Title: diaph2 (Protein diaphanous homolog 2), Danio rerio

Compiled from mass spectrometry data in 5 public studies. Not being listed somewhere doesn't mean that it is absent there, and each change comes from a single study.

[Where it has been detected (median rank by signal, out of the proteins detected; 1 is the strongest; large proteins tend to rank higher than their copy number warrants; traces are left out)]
  sperm | #770 of 4700 (1 study)
  larval trunk | #2700 of 6800 (1 study)
  PAC2 cells | #3500 of 6400 (1 study)
  atrium | #3300 of 5300 (1 study)
  ventricle | #3200 of 5000 (1 study)
  embryo | #5200 of 7700 (1 study)

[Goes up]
  zebrafish PAC2 embryonic cell line cultured cells; day 28 (late stationary phase) vs day 4 (early exponential phase): 1.6-fold (n=3)
  zebrafish PAC2 embryonic cell line cultured cells; day 18 (early stationary phase) vs day 7 (mid-exponential phase): 1.6-fold (n=3)